## Seminal plasma proteome of adult rabbits from a paternal line selected for growth [1-195 of 390]

Seminal plasma was separated by centrifugation from ejaculates pooled across ten adult males of a rabbit paternal line selected for daily weight gain. These males were re-derived from embryos vitrified at generation 18 of selection. Proteins were quantified by label-free SWATH data-independent acquisition.

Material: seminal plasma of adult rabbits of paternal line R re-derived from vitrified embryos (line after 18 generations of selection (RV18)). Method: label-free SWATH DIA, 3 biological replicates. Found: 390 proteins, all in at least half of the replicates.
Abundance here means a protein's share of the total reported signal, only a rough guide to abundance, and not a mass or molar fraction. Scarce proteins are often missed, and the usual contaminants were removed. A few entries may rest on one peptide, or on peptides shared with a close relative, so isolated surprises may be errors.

| id | protein name | amount (ppm) |
| --- | --- | --- |
| LOC100358868 | TRPM8 channel-associated factor 3 | 350000 |
| ANXA5 | Annexin | 210000 |
| lcn | Lipocalin allergen Ory c 4 | 95000 |
| ALB | Serum albumin | 56000 |
| LGALS1 | Galectin | 21000 |
| ENTPD3 | Ectonucleoside triphosphate diphosphohydrolase 3 | 16000 |
| ORM1 | Alpha-1-acid glycoprotein | 10000 |
| P46409 | Glutathione S-transferase Mu 1 | 8600 |
| U3KPB9 | Uncharacterized protein | 8200 |
| TF | Serotransferrin | 7500 |
| IGHM | Immunoglobulin heavy constant mu | 6900 |
| AKR1B1 | Aldose reductase | 6200 |
| CST3 | Cystatin | 5800 |
| AP1S2 | AP complex subunit sigma | 4600 |
| ACRBP | Acrosin binding protein | 3700 |
| PGK2 | Phosphoglycerate kinase | 3600 |
| ZG16B | Uncharacterized protein | 3400 |
| CLU | Clusterin | 3300 |
| SCGB1A1 | Uteroglobin | 3100 |
| WFDC2 | WAP four-disulfide core domain protein 2 | 2700 |
| PROM2 | Prominin 2 | 2600 |
| U3KNW9 | Kazal-like domain-containing protein | 2300 |
| CPVL | Carboxypeptidase | 2200 |
| GSTM2 | Glutathione S-transferase | 2100 |
| EP52-c1 | Epididymal protein 52 | 1900 |
| HEXB | Hexosaminidase subunit beta | 1900 |
| LOC103347146 | Lipocalin/cytosolic fatty-acid binding domain-containing protein | 1600 |
| PIGR | Polymeric immunoglobulin receptor | 1600 |
| TPI1 | Triosephosphate isomerase | 1500 |
| PRDX6 | Peroxiredoxin 6 | 1300 |
| YWHAE | Uncharacterized protein | 1300 |
| ME1 | Malic enzyme | 1200 |
| M1ZMP8 | Aldehyde oxidase 3 | 1100 |
| MANBA | Mannosidase beta | 1100 |
| ARSA | Arylsulfatase A | 1100 |
| GLB1 | Uncharacterized protein | 1100 |
| PGAM2 | Phosphoglycerate mutase | 1100 |
| MDH1 | Malate dehydrogenase | 1100 |
| ENO1 | Uncharacterized protein | 930 |
| CCT4 | T-complex protein 1 subunit delta | 920 |
| CPE | Uncharacterized protein | 880 |
| MME | Neprilysin | 850 |
| PRDX1 | Peroxiredoxin 1 | 790 |
| FBP1 | Fructose-1,6-bisphosphatase 1 | 770 |
| CPM | Uncharacterized protein | 720 |
| LGMN | Legumain | 710 |
| CD9 | Tetraspanin | 650 |
| LOC100358746 | Serpin domain-containing protein | 580 |
| G1TKP3 | Ig-like domain-containing protein | 570 |
| PAM | Peptidylglycine alpha-amidating monooxygenase | 560 |
| FLNB | Filamin-B | 550 |
| AOX1 | Aldehyde oxidase 1 | 550 |
| LOC100008796 | Lipophilin CP | 550 |
| GPI | Glucose-6-phosphate isomerase | 530 |
| CPQ | Carboxypeptidase Q | 520 |
| B2ZDY6 | Chaperonin-containing T-complex polypeptide alpha subunit | 520 |
| CCT8 | Chaperonin containing TCP1 subunit 8 | 520 |
| C4BPA | Complement component 4 binding protein alpha | 510 |
| PEBP1 | Phosphatidylethanolamine-binding protein 1 | 510 |
| LOC100358486 | Serpin domain-containing protein | 500 |
| CCT6 | T-complex protein 1 subunit zeta | 470 |
| PSMB2 | Proteasome subunit beta type | 460 |
| LOC100008795 | Lipophilin CL2 | 450 |
| LTF | Lactotransferrin | 450 |
| Q8WMS2 | Lipophilin AL2 | 430 |
| A1BG | Alpha-1B-glycoprotein | 430 |
| CRISP1 | Cysteine rich secretory protein 1 | 420 |
| A0A0B4J1Q3 | Uncharacterized protein | 420 |
| SPINK8 | Serine peptidase inhibitor, Kazal type 8 (putative) | 410 |
| HRG | Histidine-rich glycoprotein | 410 |
| ACTN4 | Actinin alpha 4 | 410 |
| CAT | Catalase | 400 |
| TKT | Transketolase | 400 |
| PPIA | Peptidyl-prolyl cis-trans isomerase A | 390 |
| GOT1 | Aspartate aminotransferase | 370 |
| FUCA1 | Alpha-L-fucosidase 1 | 370 |
| BSPH1 | Binder of sperm protein homolog 1 | 360 |
| HPX | Hemopexin | 360 |
| ACAT2 | Uncharacterized protein | 350 |
| P01870 | Ig gamma chain C region | 350 |
| U3KLT3 | Uncharacterized protein | 340 |
| LGALS3BP | Galectin 3 binding protein | 340 |
| G1SEV2 | Protein disulfide-isomerase | 340 |
| UGP2 | UTP--glucose-1-phosphate uridylyltransferase | 330 |
| HSPH1 | Heat shock protein family H (Hsp110) member 1 | 320 |
| FETUB | Fetuin B | 310 |
| G1SIU8 | Carboxylesterase type B domain-containing protein | 310 |
| LCN2 | Uncharacterized protein | 310 |
| CPD | Carboxypeptidase D | 300 |
| UMOD | Uromodulin | 300 |
| ICAM1 | Intercellular adhesion molecule 1 | 290 |
| C16orf89 | Chromosome 16 open reading frame 89 | 290 |
| G1SU87 | Uncharacterized protein | 280 |
| Q08863 | Glutathione S-transferase alpha I | 270 |
| TXNDC17 | Thioredoxin domain containing 17 | 260 |
| GSTM3 | Glutathione S-transferase | 260 |
| LCP1 | Lymphocyte cytosolic protein 1 | 260 |
| PREP | Prolyl endopeptidase | 260 |
| ABHD14B | Abhydrolase domain containing 14B | 260 |
| CAP1 | Adenylyl cyclase-associated protein | 250 |
| LOC100345698 | Transferrin | 250 |
| GSTP1 | Glutathione S-transferase pi 1 | 250 |
| ALDH1A1 | Aldehyde dehydrogenase 1A1 | 250 |
| GLG1 | Golgi glycoprotein 1 | 250 |
| ADGRG2 | Adhesion G protein-coupled receptor G2 | 250 |
| C0HJA6 | Odorant-binding protein 2 | 240 |
| ACLY | ATP-citrate synthase | 240 |
| SPINK5 | Serine peptidase inhibitor, Kazal type 5 | 230 |
| CCT5 | Chaperonin containing TCP1 subunit 5 | 230 |
| HSPA4 | Heat shock protein family A (Hsp70) member 4 | 230 |
| NIT1 | Nitrilase 1 | 230 |
| GLNE3 | Globin E3 | 230 |
| PSMB1 | Proteasome subunit beta type | 230 |
| HEBP2 | Heme binding protein 2 | 220 |
| HP | Haptoglobin | 220 |
| IMPA1 | Inositol-1-monophosphatase | 220 |
| GDI2 | Rab GDP dissociation inhibitor | 210 |
| GLA | Galactosidase alpha | 210 |
| MPI | Mannose-6-phosphate isomerase | 210 |
| GALNT5 | Polypeptide N-acetylgalactosaminyltransferase | 210 |
| CA2 | Carbonic anhydrase 2 | 210 |
| CD109 | CD109 molecule | 200 |
| AHSG | Alpha-2-HS-glycoprotein | 200 |
| G1TZJ6 | Sushi domain-containing protein | 200 |
| NPC2 | NPC intracellular cholesterol transporter 2 | 200 |
| BASP1 | Brain abundant membrane attached signal protein 1 | 200 |
| PRCP | Prolylcarboxypeptidase | 190 |
| A0A1Y1B9M1 | IgM light chain | 190 |
| Q95L64 | CD36 antigen | 190 |
| YWHAQ | 14-3-3 protein theta | 190 |
| ARPC4 | Actin-related protein 2/3 complex subunit 4 | 190 |
| LOC100008792 | Lipophilin AL | 190 |
| HPRT | Hypoxanthine phosphoribosyltransferase | 180 |
| CSRP1 | Cysteine and glycine rich protein 1 | 180 |
| LOC100008980 | Alpha-1-antiproteinase S-1 | 180 |
| UCHL3 | Ubiquitin carboxyl-terminal hydrolase | 180 |
| TSPAN1 | Tetraspanin | 170 |
| JCHAIN | Immunoglobulin J chain | 170 |
| GC | Vitamin D-binding protein | 170 |
| G1SCT4 | Uncharacterized protein | 170 |
| FKBP4 | Peptidyl-prolyl cis-trans isomerase FKBP4 | 160 |
| PFKP | ATP-dependent 6-phosphofructokinase | 160 |
| G1SUF9 | Alpha-mannosidase | 160 |
| MFGE8 | Uncharacterized protein | 160 |
| G1U654 | nicotinate phosphoribosyltransferase | 160 |
| PSMA8 | Proteasome subunit alpha type | 150 |
| TSN | Translin | 150 |
| PGER5 | 3alpha/17beta/20alpha-hydroxysteroid dehydrogenase | 150 |
| G1TUA3 | Cathepsin D | 150 |
| G1TRF3 | Uncharacterized protein | 150 |
| G1TVZ5 | Uncharacterized protein | 150 |
| BLMH | Bleomycin hydrolase | 140 |
| CALR | Calreticulin | 140 |
| HSP90AA1 | Heat shock protein HSP 90-alpha | 140 |
| B2ZF44 | Basigin | 140 |
| PARK7 | Parkinsonism associated deglycase | 130 |
| P26203 | 15 kDa protein B | 130 |
| A0A1Y1BBR2 | IgG light chain | 130 |
| CAB39 | Calcium binding protein 39 | 130 |
| LOC100350057 | Jacalin-type lectin domain-containing protein | 130 |
| ACSL4 | Acyl-CoA synthetase long chain family member 4 | 130 |
| G1TLE3 | Phosphoglycerate kinase | 120 |
| LOC103345049 | Uncharacterized protein | 120 |
| EHD4 | EH domain containing 4 | 120 |
| LOC103346758 | Lipocalin/cytosolic fatty-acid binding domain-containing protein | 120 |
| TMPRSS2 | Uncharacterized protein | 120 |
| A0A0C6FQU5 | IgG heavy chain VDJ region | 120 |
| C1orf123 | Chromosome 1 open reading frame 123 | 120 |
| ZPBP | Zona pellucida binding protein | 110 |
| HSPA2 | Heat shock protein family A (Hsp70) member 2 | 110 |
| SORL1 | Sortilin-related receptor | 110 |
| G1U640 | Ig-like domain-containing protein | 110 |
| LOC103348241 | Cystatin | 110 |
| ACE | Angiotensin-converting enzyme | 110 |
| TXNRD1 | Thioredoxin reductase 1 | 110 |
| LOC100349808 | Jacalin-type lectin domain-containing protein | 100 |
| FBP2 | Fructose-1,6-bisphosphatase isozyme 2 | 100 |
| BPIFA1 | BPI fold containing family A member 1 | 100 |
| CD14 | Monocyte differentiation antigen CD14 | 99 |
| PKM | Pyruvate kinase PKM | 98 |
| ALAD | Delta-aminolevulinic acid dehydratase | 98 |
| G1TLQ2 | Gamma-glutamyltranspeptidase 1 | 96 |
| BDH2 | 3-hydroxybutyrate dehydrogenase 2 | 95 |
| QSOX1 | Sulfhydryl oxidase | 95 |
| LAP3 | Leucine aminopeptidase 3 | 93 |
| TNFSF14 | TNF superfamily member 14 | 92 |
| ACR | Acrosin | 92 |
| PRKAR2A | Protein kinase cAMP-dependent type II regulatory subunit alpha | 92 |
| SDCBP | Syndecan binding protein | 88 |
| PSME1 | Proteasome activator subunit 1 | 88 |
| PSMB5 | Proteasome subunit beta type | 87 |
| SELENBP1 | Selenium binding protein 1 | 87 |
| CRISP3 | Cysteine rich secretory protein 3 | 87 |
| G1TQL9 | Uncharacterized protein | 86 |
| LRP2 | LDL receptor related protein 2 | 84 |

Secreted proteins of the male tract rank near the top, including a lipocalin allergen (Ory c 4), annexin A5, galectin-1, WFDC2 and epididymal protein 52, alongside plasma-derived albumin, transferrin and alpha-1-acid glycoprotein. Immunoglobulin components such as IGHM and the polymeric immunoglobulin receptor point to mucosal antibody secretion into the tract. Sperm proteins such as acrosin binding protein, PGK2 and zona pellucida binding protein are also present, so some sperm-derived material remains in the plasma after centrifugation. The three replicates are pools collected in different weeks from the same ten males, so they are repeats of one set of animals rather than independent individuals.